Total proteome of human A431 epidermoid carcinoma cells treated with an alkynylated afatinib probe (rows 1–244 of 2448)

A431 is a human epidermoid (skin) carcinoma cell line widely used as a model of cells carrying very high levels of the epidermal growth factor receptor (EGFR). Intact A431 cells were incubated with PF-06672131, an alkyne-bearing derivative of the covalent EGFR inhibitor afatinib that reacts with cysteine residues across many proteins. This is the unenriched whole-cell input, taken before the phosphonate-tagged probe-labeled peptides were pulled out by iron-based metal-affinity chromatography. It therefore reflects the overall protein content of the cells rather than the probe's targets.

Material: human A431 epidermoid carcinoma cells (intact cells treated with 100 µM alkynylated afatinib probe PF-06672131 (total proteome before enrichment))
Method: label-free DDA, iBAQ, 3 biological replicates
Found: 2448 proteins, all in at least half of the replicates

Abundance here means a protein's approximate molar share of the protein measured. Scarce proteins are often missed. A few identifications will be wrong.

1. HSP90AB1, Heat shock protein HSP 90-beta [P08238]  1.3%
2. EEF1A1/EEF1A1P5, Elongation factor 1-alpha 1 [P68104]  0.67%
3. YWHAZ, 14-3-3 protein zeta/delta [P63104]  0.65%
4. SUMO2/SUMO4/SUMO3, Small ubiquitin-related modifier 2 [P61956]  0.63%
5. TUBA1B, Tubulin alpha-1B chain [P68363]  0.6%
6. RAN, GTP-binding nuclear protein Ran [P62826]  0.58%
7. ANXA2/ANXA2P2, Annexin A2 [P07355]  0.54%
8. AHCY, Adenosylhomocysteinase [P23526]  0.53%
9. KRT7, Keratin, type II cytoskeletal 7 [P08729]  0.51%
10. CFL1, Cofilin-1 [P23528]  0.48%
11. KRT18, Keratin, type I cytoskeletal 18 [P05783]  0.48%
12. TAGLN2, Transgelin-2 [P37802]  0.48%
13. S100A6, Protein S100-A6 [P06703]  0.47%
14. EEF1G, Elongation factor 1-gamma [P26641]  0.47%
15. CSTB, Cystatin-B [P04080]  0.47%
16. PA2G4, Proliferation-associated protein 2G4 [Q9UQ80]  0.46%
17. SFN, 14-3-3 protein sigma [P31947]  0.42%
18. ERH, Enhancer of rudimentary homolog [P84090]  0.42%
19. RACK1, Small ribosomal subunit protein RACK1 [P63244]  0.41%
20. PKM, Pyruvate kinase PKM [P14618]  0.4%
21. HSPD1, 60 kDa heat shock protein, mitochondrial [P10809]  0.4%
22. RPS25, Small ribosomal subunit protein eS25 [P62851]  0.39%
23. TUBB, Tubulin beta chain [P07437]  0.38%
24. RPS3A, Small ribosomal subunit protein eS1 [P61247]  0.38%
25. ATP5F1B, ATP synthase F(1) complex subunit beta, mitochondrial [P06576]  0.37%
26. GPI, Glucose-6-phosphate isomerase [P06744]  0.37%
27. PRDX1, Peroxiredoxin-1 [Q06830]  0.36%
28. RPS21, Small ribosomal subunit protein eS21 [P63220]  0.36%
29. PPIA, Peptidyl-prolyl cis-trans isomerase A [P62937]  0.35%
30. RPS3, Small ribosomal subunit protein uS3 [P23396]  0.34%
31. PCBP1, Poly(rC)-binding protein 1 [Q15365]  0.34%
32. RPS14, Small ribosomal subunit protein uS11 [P62263]  0.34%
33. LMNA, Prelamin-A/C [P02545]  0.34%
34. HSPA8, Heat shock cognate 71 kDa protein [P11142]  0.33%
35. PCNA, Proliferating cell nuclear antigen [P12004]  0.33%
36. RPL12, Large ribosomal subunit protein uL11 [P30050]  0.32%
37. P4HB, Protein disulfide-isomerase [P07237]  0.32%
38. EIF6, Eukaryotic translation initiation factor 6 [P56537]  0.32%
39. KRT13, Keratin, type I cytoskeletal 13 [P13646]  0.31%
40. H1-5, Histone H1.5 [P16401]  0.31%
41. RPS15A, Small ribosomal subunit protein uS8 [P62244]  0.31%
42. PTGES3, Prostaglandin E synthase 3 [Q15185]  0.3%
43. GSTP1, Glutathione S-transferase P [P09211]  0.3%
44. HSPA6/HSPA7, Heat shock 70 kDa protein 6 [P17066]  0.3%
45. EEF2, Elongation factor 2 [P13639]  0.29%
46. HNRNPK, Heterogeneous nuclear ribonucleoprotein K [P61978]  0.29%
47. RPS27, Small ribosomal subunit protein eS27 [P42677]  0.29%
48. NPM1, Nucleophosmin [P06748]  0.28%
49. EGFR, Epidermal growth factor receptor [P00533]  0.28%
50. PRDX6, Peroxiredoxin-6 [P30041]  0.28%
51. LDHA, L-lactate dehydrogenase A chain [P00338]  0.27%
52. YWHAB, 14-3-3 protein beta/alpha [P31946]  0.27%
53. HSP90AA1, Heat shock protein HSP 90-alpha [P07900]  0.27%
54. YWHAE, 14-3-3 protein epsilon [P62258]  0.26%
55. RPL22, Large ribosomal subunit protein eL22 [P35268]  0.26%
56. PFN2, Profilin-2 [P35080]  0.26%
57. NPC2, NPC intracellular cholesterol transporter 2 [P61916]  0.26%
58. EIF4A1, Eukaryotic initiation factor 4A-I [P60842]  0.26%
59. UBE2N/UBE2NL, Ubiquitin-conjugating enzyme E2 N [P61088]  0.26%
60. RPS9, Small ribosomal subunit protein uS4 [P46781]  0.26%
61. ATP1A1, Sodium/potassium-transporting ATPase subunit alpha-1 [P05023]  0.25%
62. TKT, Transketolase [P29401]  0.25%
63. PDIA3, Protein disulfide-isomerase A3 [P30101]  0.25%
64. VDAC1, Non-selective voltage-gated ion channel VDAC1 [P21796]  0.25%
65. PPIB, Peptidyl-prolyl cis-trans isomerase B [P23284]  0.25%
66. ANXA1, Annexin A1 [P04083]  0.25%
67. RPS18, Small ribosomal subunit protein uS13 [P62269]  0.24%
68. PSMA6, Proteasome subunit alpha type-6 [P60900]  0.23%
69. SUB1, Activated RNA polymerase II transcriptional coactivator p15 [P53999]  0.23%
70. RPL26/RPL26L1, Large ribosomal subunit protein uL24 [P61254]  0.23%
71. RPS7, Small ribosomal subunit protein eS7 [P62081]  0.23%
72. PAICS, Bifunctional phosphoribosylaminoimidazole carboxylase/phosphoribosylaminoimidazole succinocarboxamide synthetase [P22234]  0.23%
73. CCT8, T-complex protein 1 subunit theta [P50990]  0.23%
74. RPS28, Small ribosomal subunit protein eS28 [P62857]  0.23%
75. EEF1D, Elongation factor 1-delta [P29692]  0.23%
76. MYL6, Myosin light polypeptide 6 [P60660]  0.23%
77. HNRNPA1/HNRNPA1L2, Heterogeneous nuclear ribonucleoprotein A1 [P09651]  0.23%
78. LCP1, Plastin-2 [P13796]  0.23%
79. GNB2, Guanine nucleotide-binding protein G(I)/G(S)/G(T) subunit beta-2 [P62879]  0.22%
80. HSP90B1, Endoplasmin [P14625]  0.22%
81. HNRNPA2B1, Heterogeneous nuclear ribonucleoproteins A2/B1 [P22626]  0.22%
82. PEBP1, Phosphatidylethanolamine-binding protein 1 [P30086]  0.22%
83. TOMM22, Mitochondrial import receptor subunit TOM22 homolog [Q9NS69]  0.22%
84. GDI2, Rab GDP dissociation inhibitor beta [P50395]  0.22%
85. DSTN, Destrin [P60981]  0.22%
86. RAB7A, Ras-related protein Rab-7a [P51149]  0.21%
87. CCT7, T-complex protein 1 subunit eta [Q99832]  0.21%
88. MAGEA4, Melanoma-associated antigen 4 [P43358]  0.21%
89. RPL38, Large ribosomal subunit protein eL38 [P63173]  0.21%
90. TCP1, T-complex protein 1 subunit alpha [P17987]  0.21%
91. HSPA5, Endoplasmic reticulum chaperone BiP [P11021]  0.21%
92. PHGDH, D-3-phosphoglycerate dehydrogenase [O43175]  0.21%
93. ACTN1, Alpha-actinin-1 [P12814]  0.21%
94. EIF1/EIF1B, Eukaryotic translation initiation factor 1 [P41567]  0.21%
95. NCL, Nucleolin [P19338]  0.21%
96. ARF1/ARF3, ADP-ribosylation factor 1 [P84077]  0.21%
97. HSPA1B/HSPA1A, Heat shock 70 kDa protein 1B [P0DMV9]  0.2%
98. RPL23A, Large ribosomal subunit protein uL23 [P62750]  0.2%
99. CLIC1, Chloride intracellular channel protein 1 [O00299]  0.2%
100. CDC42, Cell division control protein 42 homolog [P60953]  0.2%
101. PRDX2, Peroxiredoxin-2 [P32119]  0.2%
102. CCT5, T-complex protein 1 subunit epsilon [P48643]  0.2%
103. NME2, Nucleoside diphosphate kinase B [P22392]  0.2%
104. ADIRF, Adipogenesis regulatory factor [Q15847]  0.2%
105. FASN, Fatty acid synthase [P49327]  0.19%
106. PRDX5, Peroxiredoxin-5, mitochondrial [P30044]  0.19%
107. SRSF2, Serine/arginine-rich splicing factor 2 [Q01130]  0.19%
108. LDHB, L-lactate dehydrogenase B chain [P07195]  0.19%
109. SSB, Lupus La protein [P05455]  0.19%
110. ENO1, Alpha-enolase [P06733]  0.19%
111. POLR2H, DNA-directed RNA polymerases I, II, and III subunit RPABC3 [P52434]  0.19%
112. CAP1, Adenylyl cyclase-associated protein 1 [Q01518]  0.19%
113. TUBB4B, Tubulin beta-4B chain [P68371]  0.19%
114. LASP1, LIM and SH3 domain protein 1 [Q14847]  0.19%
115. TBCA, Tubulin-specific chaperone A [O75347]  0.19%
116. PGK1, Phosphoglycerate kinase 1 [P00558]  0.19%
117. RAB11B/RAB11A, Ras-related protein Rab-11B [Q15907]  0.19%
118. RPL11, Large ribosomal subunit protein uL5 [P62913]  0.18%
119. H2AC14/H2AC12/H2AJ/…, Histone H2A type 1-J [Q99878]  0.18%
120. RPSA, Small ribosomal subunit protein uS2 [P08865]  0.18%
121. RAD23B, UV excision repair protein RAD23 homolog B [P54727]  0.18%
122. CYCS, Cytochrome c [P99999]  0.18%
123. RPS4X, Small ribosomal subunit protein eS4, X isoform [P62701]  0.18%
124. PHB1, Prohibitin 1 [P35232]  0.18%
125. PSMC2, 26S proteasome regulatory subunit 7 [P35998]  0.18%
126. NUTF2, Nuclear transport factor 2 [P61970]  0.18%
127. TPI1, Triosephosphate isomerase [P60174]  0.18%
128. ATP5PD, ATP synthase peripheral stalk subunit d, mitochondrial [O75947]  0.18%
129. RPL15, Large ribosomal subunit protein eL15 [P61313]  0.17%
130. CACYBP, Calcyclin-binding protein [Q9HB71]  0.17%
131. SNRPD3, Small nuclear ribonucleoprotein Sm D3 [P62318]  0.17%
132. ATP1B3, Sodium/potassium-transporting ATPase subunit beta-3 [P54709]  0.17%
133. RPS12, Small ribosomal subunit protein eS12 [P25398]  0.17%
134. RPL7A, Large ribosomal subunit protein eL8 [P62424]  0.17%
135. FLNA, Filamin-A [P21333]  0.17%
136. EFHD2, EF-hand domain-containing protein D2 [Q96C19]  0.17%
137. PARK7, Parkinson disease protein 7 [Q99497]  0.17%
138. HNRNPH1, Heterogeneous nuclear ribonucleoprotein H [P31943]  0.16%
139. NUDC, Nuclear migration protein nudC [Q9Y266]  0.16%
140. S100A11, Protein S100-A11 [P31949]  0.16%
141. PGAM1/PGAM2, Phosphoglycerate mutase 1 [P18669]  0.16%
142. PDIA4, Protein disulfide-isomerase A4 [P13667]  0.16%
143. HSPE1, 10 kDa heat shock protein, mitochondrial [P61604]  0.16%
144. PSMB6, Proteasome subunit beta type-6 [P28072]  0.16%
145. MDH2, Malate dehydrogenase, mitochondrial [P40926]  0.16%
146. YWHAG, 14-3-3 protein gamma [P61981]  0.16%
147. SEC61B, Protein transport protein Sec61 subunit beta [P60468]  0.16%
148. UBE2D2/UBE2D3, Ubiquitin-conjugating enzyme E2 D2 [P62837]  0.16%
149. RAC1/RAC3, Ras-related C3 botulinum toxin substrate 1 [P63000]  0.16%
150. BCAP31, B-cell receptor-associated protein 31 [P51572]  0.16%
151. RPS11, Small ribosomal subunit protein uS17 [P62280]  0.16%
152. RAP1B/RAP1BL, Ras-related protein Rap-1b [P61224]  0.16%
153. GAPDH, Glyceraldehyde-3-phosphate dehydrogenase [P04406]  0.15%
154. PFN1, Profilin-1 [P07737]  0.15%
155. KRT8, Keratin, type II cytoskeletal 8 [P05787]  0.15%
156. RPS2, Small ribosomal subunit protein uS5 [P15880]  0.15%
157. ATP5F1A, ATP synthase F(1) complex subunit alpha, mitochondrial [P25705]  0.15%
158. HSD17B10, 3-hydroxyacyl-CoA dehydrogenase type-2 [Q99714]  0.15%
159. CCT4, T-complex protein 1 subunit delta [P50991]  0.15%
160. KHSRP, Far upstream element-binding protein 2 [Q92945]  0.15%
161. BSG, Basigin [P35613]  0.15%
162. SRSF1, Serine/arginine-rich splicing factor 1 [Q07955]  0.15%
163. MAPRE1, Microtubule-associated protein RP/EB family member 1 [Q15691]  0.15%
164. EIF4A3, Eukaryotic initiation factor 4A-III [P38919]  0.15%
165. UBE2V1, Ubiquitin-conjugating enzyme E2 variant 1 [Q13404]  0.15%
166. LANCL2, LanC-like protein 2 [Q9NS86]  0.15%
167. NQO1, NAD(P)H dehydrogenase [quinone] 1 [P15559]  0.15%
168. HSPA9, Stress-70 protein, mitochondrial [P38646]  0.14%
169. ANP32E, Acidic leucine-rich nuclear phosphoprotein 32 family member E [Q9BTT0]  0.14%
170. CTTN, Src substrate cortactin [Q14247]  0.14%
171. SLC3A2, Amino acid transporter heavy chain SLC3A2 [P08195]  0.14%
172. HNRNPM, Heterogeneous nuclear ribonucleoprotein M [P52272]  0.14%
173. RPL31, Large ribosomal subunit protein eL31 [P62899]  0.14%
174. RAB1A, Ras-related protein Rab-1A [P62820]  0.14%
175. VCP, Transitional endoplasmic reticulum ATPase [P55072]  0.14%
176. ANP32A, Acidic leucine-rich nuclear phosphoprotein 32 family member A [P39687]  0.14%
177. TARS1, Threonine--tRNA ligase 1, cytoplasmic [P26639]  0.14%
178. S100A13, Protein S100-A13 [Q99584]  0.14%
179. CAPNS1, Calpain small subunit 1 [P04632]  0.14%
180. RPS16, Small ribosomal subunit protein uS9 [P62249]  0.14%
181. RPS20, Small ribosomal subunit protein uS10 [P60866]  0.14%
182. VDAC2, Non-selective voltage-gated ion channel VDAC2 [P45880]  0.14%
183. SLC25A6/SLC25A4, ADP/ATP translocase 3 [P12236]  0.14%
184. CCT6A, T-complex protein 1 subunit zeta [P40227]  0.14%
185. MYL12A/MYL12B, Myosin regulatory light chain 12A [P19105]  0.14%
186. HMGB1/HMGB1P1, High mobility group protein B1 [P09429]  0.14%
187. PSME1, Proteasome activator complex subunit 1 [Q06323]  0.14%
188. CCT3, T-complex protein 1 subunit gamma [P49368]  0.14%
189. RPL13, Large ribosomal subunit protein eL13 [P26373]  0.14%
190. TMX1, Thioredoxin-related transmembrane protein 1 [Q9H3N1]  0.14%
191. RUVBL2, RuvB-like 2 [Q9Y230]  0.14%
192. SNRPF, Small nuclear ribonucleoprotein F [P62306]  0.14%
193. PPA1, Inorganic pyrophosphatase [Q15181]  0.14%
194. EIF2S1, Eukaryotic translation initiation factor 2 subunit 1 [P05198]  0.14%
195. UBE2I, SUMO-conjugating enzyme UBC9 [P63279]  0.14%
196. GOT2, Aspartate aminotransferase, mitochondrial [P00505]  0.14%
197. ARHGDIA, Rho GDP-dissociation inhibitor 1 [P52565]  0.13%
198. COTL1, Coactosin-like protein [Q14019]  0.13%
199. CCT2, T-complex protein 1 subunit beta [P78371]  0.13%
200. RNH1, Ribonuclease inhibitor [P13489]  0.13%
201. RPL7, Large ribosomal subunit protein uL30 [P18124]  0.13%
202. PRMT1, Protein arginine N-methyltransferase 1 [Q99873]  0.13%
203. PABPC1/PABPC3, Polyadenylate-binding protein 1 [P11940]  0.13%
204. TALDO1, Transaldolase [P37837]  0.13%
205. KPNA2, Importin subunit alpha-1 [P52292]  0.13%
206. GSTO1, Glutathione S-transferase omega-1 [P78417]  0.13%
207. RANBP1, Ran-specific GTPase-activating protein [P43487]  0.13%
208. GNB1, Guanine nucleotide-binding protein G(I)/G(S)/G(T) subunit beta-1 [P62873]  0.13%
209. ETFB, Electron transfer flavoprotein subunit beta [P38117]  0.13%
210. SFPQ, Splicing factor, proline- and glutamine-rich [P23246]  0.13%
211. AHSA1, Activator of 90 kDa heat shock protein ATPase homolog 1 [O95433]  0.13%
212. LGALS1, Galectin-1 [P09382]  0.13%
213. PSMA4, Proteasome subunit alpha type-4 [P25789]  0.12%
214. RPL30, Large ribosomal subunit protein eL30 [P62888]  0.12%
215. DRAP1, Dr1-associated corepressor [Q14919]  0.12%
216. CSE1L, Exportin-2 [P55060]  0.12%
217. GGCT, Gamma-glutamylcyclotransferase [O75223]  0.12%
218. PSMC1, 26S proteasome regulatory subunit 4 [P62191]  0.12%
219. SEC61G, Protein transport protein Sec61 subunit gamma [P60059]  0.12%
220. ELAVL1, ELAV-like protein 1 [Q15717]  0.12%
221. RPL29, Large ribosomal subunit protein eL29 [P47914]  0.12%
222. ATP5MF, ATP synthase F(0) complex subunit f, mitochondrial [P56134]  0.12%
223. SNU13, NHP2-like protein 1 [P55769]  0.12%
224. IMPDH2, Inosine-5'-monophosphate dehydrogenase 2 [P12268]  0.12%
225. RPL23, Large ribosomal subunit protein uL14 [P62829]  0.12%
226. YWHAH, 14-3-3 protein eta [Q04917]  0.12%
227. CAPZB, F-actin-capping protein subunit beta [P47756]  0.12%
228. PSMA7, Proteasome subunit alpha type-7 [O14818]  0.12%
229. RPN1, Dolichyl-diphosphooligosaccharide--protein glycosyltransferase subunit 1 [P04843]  0.12%
230. PSMA1, Proteasome subunit alpha type-1 [P25786]  0.12%
231. PSMD2, 26S proteasome non-ATPase regulatory subunit 2 [Q13200]  0.12%
232. ACTR3, Actin-related protein 3 [P61158]  0.12%
233. GCLM, Glutamate--cysteine ligase regulatory subunit [P48507]  0.12%
234. ACLY, ATP-citrate synthase [P53396]  0.12%
235. RUVBL1, RuvB-like 1 [Q9Y265]  0.12%
236. LMNB1, Lamin-B1 [P20700]  0.12%
237. HSPH1, Heat shock protein 105 kDa [Q92598]  0.11%
238. F3, Tissue factor [P13726]  0.11%
239. TUFM, Elongation factor Tu, mitochondrial [P49411]  0.11%
240. SRP9, Signal recognition particle 9 kDa protein [P49458]  0.11%
241. PPP2R1A, Serine/threonine-protein phosphatase 2A 65 kDa regulatory subunit A alpha isoform [P30153]  0.11%
242. S100A10, Protein S100-A10 [P60903]  0.11%
243. PDIA6, Protein disulfide-isomerase A6 [Q15084]  0.11%
244. RAB5C, Ras-related protein Rab-5C [P51148]  0.11%

Epithelial keratins (KRT7, KRT18, KRT13) rank high, in line with the carcinoma's epithelial origin. EGFR sits among the fifty most abundant proteins, consistent with the known EGFR gene amplification in this line. The rest of the top is typical of a proliferating cultured cell: chaperones, translation factors, ribosomal proteins, cytoskeletal proteins and glycolytic enzymes.